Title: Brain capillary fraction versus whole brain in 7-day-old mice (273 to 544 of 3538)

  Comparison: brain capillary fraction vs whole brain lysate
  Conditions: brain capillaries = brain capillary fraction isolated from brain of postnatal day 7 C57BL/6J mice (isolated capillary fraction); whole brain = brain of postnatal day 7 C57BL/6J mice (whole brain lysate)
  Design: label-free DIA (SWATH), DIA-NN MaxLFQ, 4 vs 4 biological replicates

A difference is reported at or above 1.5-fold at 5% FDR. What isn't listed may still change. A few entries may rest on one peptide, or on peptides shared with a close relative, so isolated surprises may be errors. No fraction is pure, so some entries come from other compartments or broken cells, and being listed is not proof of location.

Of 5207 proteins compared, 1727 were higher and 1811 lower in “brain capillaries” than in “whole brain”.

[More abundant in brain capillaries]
  Vwa1 [14x, 4/4 agree]
  Cavin1 [14x, 4/4 agree]
  Itgb6 [14x, 4/4 agree]
  Anxa5 [13x, 4/4 agree]
  Anpep [13x, 4/4 agree]
  Lgals9 [13x, 4/4 agree]
  Fga [13x, 4/4 agree]
  Cd151 [13x, 4/4 agree]
  Anxa2 [13x, 4/4 agree]
  Cd34 [13x, 4/4 agree]
  Myo1e/Myo1b [13x, 4/4 agree]
  Utp14a [13x, 4/4 agree]
  Itgb1 [13x, 4/4 agree]
  Ctsh [13x, 4/4 agree]
  H1-2 [13x, 4/4 agree]
  Slco1c1 [13x, 4/4 agree]
  Dysf [12x, 4/4 agree]
  Slc7a1 [12x, 4/4 agree]
  Myl9 [12x, 4/4 agree]
  B2m [12x, 4/4 agree]
  Entpd1 [12x, 4/4 agree]
  Itga5 [12x, 4/4 agree]
  Tns2 [12x, 4/4 agree]
  Anxa4 [12x, 4/4 agree]
  Agrn [12x, 4/4 agree]
  Bsg [11x, 4/4 agree]
  Atl3 [11x, 4/4 agree]
  Flnb/Flna/Flnc [11x, 4/4 agree]
  Slc4a1 [11x, 4/4 agree]
  Dcn [11x, 4/4 agree]
  Slc6a13 [11x, 4/4 agree]
  Ifitm2/Ifitm3 [11x, 4/4 agree]
  Postn [11x, 4/4 agree]
  Cp [11x, 4/4 agree]
  Serpinh1 [11x, 4/4 agree]
  Lbr [11x, 4/4 agree]
  Tf [11x, 4/4 agree]
  H1-1 [11x, 4/4 agree]
  Pon3 [11x, 4/4 agree]
  Sun2 [11x, 4/4 agree]
  Col26a1 [11x, 4/4 agree]
  Myo3b [10x, 4/4 agree]
  Tinagl1 [10x, 4/4 agree]
  Myo1c [10x, 4/4 agree]
  Abcc4 [10x, 4/4 agree]
  Adgre5 [10x, 4/4 agree]
  Ndufa4l2 [10x, 4/4 agree]
  Atp13a5 [9.9x, 4/4 agree]
  Cog1 [9.9x, 3/3 agree]
  Myl6 [9.8x, 4/4 agree]
  Col3a1 [9.8x, 4/4 agree]
  Cgnl1 [9.5x, 4/4 agree]
  Lum [9.4x, 4/4 agree]
  Tpcn1 [9.3x, 4/4 agree]
  Tpm4 [9.3x, 4/4 agree]
  Cd38 [9.3x, 4/4 agree]
  Tjp1 [9.3x, 4/4 agree]
  Myh10/Myh9 [9.3x, 4/4 agree]
  Naalad2 [9.3x, 4/4 agree]
  H1-5 [9.2x, 4/4 agree]
  Anxa1 [9.1x, 4/4 agree]
  Nos3 [9x, 4/4 agree]
  Slc22a6 [9x, 4/4 agree]
  Bak1 [9x, 4/4 agree]
  Plod3 [8.9x, 4/4 agree]
  Ggt5 [8.8x, 4/4 agree]
  Card19 [8.8x, 4/4 agree]
  Mfsd10 [8.8x, 4/4 agree]

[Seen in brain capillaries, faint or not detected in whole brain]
  Adipoq [4/4 replicates]
  Vamp8 [4/4 replicates]
  Abcb11 [4/4 replicates]
  Tbxa2r [4/4 replicates]
  Tmem63a [4/4 replicates]
  Pcolce [4/4 replicates]
  Clec2d [4/4 replicates]
  Ppfibp1 [4/4 replicates]
  Cd163 [4/4 replicates]
  Calcrl [4/4 replicates]
  Man1c1 [4/4 replicates]
  Itgb4 [4/4 replicates]
  Ggt1 [4/4 replicates]
  Thbs1 [4/4 replicates]
  Znf148 [4/4 replicates]
  Acvrl1 [4/4 replicates]
  Npnt [4/4 replicates]
  Slc13a4 [4/4 replicates]
  H1-6 [4/4 replicates]
  Fcgr2 [4/4 replicates]
  Cd248 [4/4 replicates]
  Sft2d2 [4/4 replicates]
  Reep3 [4/4 replicates]
  Tmem88 [4/4 replicates]
  Kmt5c [4/4 replicates]
  Klhl6 [4/4 replicates]
  Dennd3 [4/4 replicates]
  Bche [4/4 replicates]
  Gjc1 [4/4 replicates]
  Plpp6 [4/4 replicates]
  Ogfod3 [4/4 replicates]
  Tmem168 [4/4 replicates]
  Rce1 [4/4 replicates]
  Gimap5/Gimap3 [4/4 replicates]
  Mmrn1 [4/4 replicates]
  Tgfbr2 [4/4 replicates]
  Rrp1b [4/4 replicates]
  Znf366 [4/4 replicates]
  Adcy4 [4/4 replicates]
  Rhou [4/4 replicates]
  Flt4 [4/4 replicates]
  Tie1 [4/4 replicates]
  Fam162b [4/4 replicates]
  Cdca8 [4/4 replicates]
  Col11a1 [4/4 replicates]
  Cracr2b [4/4 replicates]
  Tmem209 [4/4 replicates]
  Kdm5a [4/4 replicates]
  Kctd10 [4/4 replicates]
  Vsig10 [4/4 replicates]
  P2rx4 [4/4 replicates]
  Mamdc2 [4/4 replicates]
  Arhgef15 [4/4 replicates]
  Erg [4/4 replicates]
  Pdlim1 [4/4 replicates]
  Leng8 [4/4 replicates]
  Mcm6 [4/4 replicates]
  Nagpa [4/4 replicates]
  Rhoj [4/4 replicates]
  Sgcd [4/4 replicates]
  Slc22a1/Slc22a2 [4/4 replicates]
  Slc5a5 [4/4 replicates]
  Dtx3l [4/4 replicates]
  Mbd1 [4/4 replicates]
  Baz1a [4/4 replicates]
  Taf4 [4/4 replicates]
  Gja5 [4/4 replicates]
  Isg15 [4/4 replicates]

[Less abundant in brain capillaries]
  Ywhag/Ywhae/Ywhaz/… [11x, 4/4 agree]
  Gdap1l1 [11x, 4/4 agree]
  Cyrib [11x, 2/2 agree]
  Ywhaq [11x, 4/4 agree]
  Hmgcs1 [10x, 4/4 agree]
  Gnao1 [10x, 4/4 agree]
  Got1 [10x, 4/4 agree]
  Cplx2 [10x, 4/4 agree]
  Idh1 [10x, 4/4 agree]
  Syngr3 [10x, 4/4 agree]
  Ube2v2 [10x, 4/4 agree]
  Tubb6/Tubb3 [10x, 4/4 agree]
  Plxna4 [10x, 4/4 agree]
  Cend1 [10x, 4/4 agree]
  Atp2b2 [10x, 4/4 agree]
  Nudt16l1 [9.9x, 2/2 agree]
  Gdi1/Gdi2 [9.8x, 4/4 agree]
  Ywhah [9.8x, 4/4 agree]
  Mal2 [9.8x, 4/4 agree]
  Ube2n [9.8x, 4/4 agree]
  Nrgn [9.8x, 4/4 agree]
  Ywhab [9.7x, 4/4 agree]
  Cyria [9.6x, 4/4 agree]
  Syp [9.6x, 4/4 agree]
  Rap1gds1 [9.6x, 4/4 agree]
  Pafah1b3 [9.6x, 4/4 agree]
  Ntm [9.5x, 4/4 agree]
  Ppm1a [9.5x, 3/3 agree]
  Ube2d2 [9.4x, 4/4 agree]
  Sv2a [9.4x, 4/4 agree]
  Fxyd6 [9.3x, 2/2 agree]
  Ppa1 [9.3x, 4/4 agree]
  Tnr [9.3x, 2/2 agree]
  Gng4 [9.3x, 4/4 agree]
  Ak1 [9.2x, 4/4 agree]
  Ywhae [9.2x, 4/4 agree]
  Dpysl3 [9.2x, 4/4 agree]
  Gabra1/Gabra5 [9.1x, 3/3 agree]
  Prkaca/Prkacb [9.1x, 4/4 agree]
  Uchl1 [9x, 4/4 agree]
  Aacs [8.9x, 4/4 agree]
  Ppp3cb/Ppp3ca [8.9x, 4/4 agree]
  Plppr4 [8.9x, 2/2 agree]
  Thy1 [8.8x, 4/4 agree]
  Fabp7 [8.7x, 4/4 agree]
  Pcsk1n [8.7x, 4/4 agree]
  Ube2o [8.7x, 4/4 agree]
  Slc8a1 [8.7x, 4/4 agree]
  Vsnl1/Hpcal4 [8.7x, 4/4 agree]
  Irgq [8.7x, 2/2 agree]
  Cdh13 [8.6x, 4/4 agree]
  Dpp10/Dpp6 [8.6x, 4/4 agree]
  Panx1 [8.6x, 4/4 agree]
  Glrx3 [8.6x, 4/4 agree]
  Nlgn4l/Nlgn2/Nlgn3 [8.6x, 2/2 agree]
  Sh3bgrl3 [8.5x, 4/4 agree]
  Nptx1 [8.5x, 2/2 agree]
  Ank3/Ank2 [8.5x, 4/4 agree]
  Map1b/Map1a [8.4x, 4/4 agree]
  Wdr47 [8.4x, 4/4 agree]
  Smpd3 [8.4x, 2/2 agree]
  Hpcal4 [8.3x, 4/4 agree]
  Cxadr [8.3x, 4/4 agree]
  Marcks [8.3x, 4/4 agree]
  Elavl3 [8.3x, 4/4 agree]
  Dync1i1 [8.2x, 4/4 agree]
  Acot7 [8.2x, 4/4 agree]
  Plxna1/Plxna2/Plxna4 [8.2x, 4/4 agree]

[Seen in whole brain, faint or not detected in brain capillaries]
  Gad2 [4/4 replicates]
  Ppp2r2c/Ppp2r2d [4/4 replicates]
  Adissp [4/4 replicates]
  Camkk2 [4/4 replicates]
  Arl5a [4/4 replicates]
  Tbce [4/4 replicates]
  Xkr4 [4/4 replicates]
  Mtmr7 [4/4 replicates]
  Necab2 [4/4 replicates]
  Amz2 [4/4 replicates]
  Grm1/Grm5 [4/4 replicates]
  Akap5 [4/4 replicates]
  Chmp7 [4/4 replicates]
  Clvs1 [4/4 replicates]
  Ublcp1 [4/4 replicates]
  Pcdh17 [4/4 replicates]
  Arih1 [4/4 replicates]
  Penk [4/4 replicates]
  Gabra5 [4/4 replicates]
  Pkia [4/4 replicates]
  Ptpn5 [4/4 replicates]
  Adcy1 [4/4 replicates]
  Dcun1d4 [4/4 replicates]
  Slc24a2 [4/4 replicates]
  Dpp8 [4/4 replicates]
  Arhgap33/Arhgap32 [4/4 replicates]
  Matn4 [4/4 replicates]
  Tmem178b [4/4 replicates]
  Synpr [4/4 replicates]
  Psmg2 [4/4 replicates]
  Crbn [4/4 replicates]
  Tbc1d13 [4/4 replicates]
  Cracd [4/4 replicates]
  Pcdh7 [4/4 replicates]
  Rtn4rl2 [4/4 replicates]
  Mturn [4/4 replicates]
  Nsg2 [4/4 replicates]
  Aida [4/4 replicates]
  Ablim2 [4/4 replicates]
  Crabp1 [4/4 replicates]
  Rlbp1 [4/4 replicates]
  Syt2 [4/4 replicates]
  Ugdh [4/4 replicates]
  Pde1a [4/4 replicates]
  Nhsl2 [4/4 replicates]
  Sh2b1 [4/4 replicates]
  Camk1 [4/4 replicates]
  Asl [4/4 replicates]
  Nsg1 [4/4 replicates]
  Lyst [4/4 replicates]
  Frrs1l [4/4 replicates]
  Lcmt1 [4/4 replicates]
  Bag1 [4/4 replicates]
  Grid1 [4/4 replicates]
  Lrfn1 [4/4 replicates]
  Ttc5 [4/4 replicates]
  Ago1 [4/4 replicates]
  Ift22 [4/4 replicates]
  Snx16 [4/4 replicates]
  Kif21a [4/4 replicates]
  Acyp2 [4/4 replicates]
  Syt6 [4/4 replicates]
  Slc8a3 [4/4 replicates]
  Ttc9 [4/4 replicates]
  Ankmy2 [4/4 replicates]
  Mpp3 [4/4 replicates]
  Ubl7 [4/4 replicates]
  Adam11 [4/4 replicates]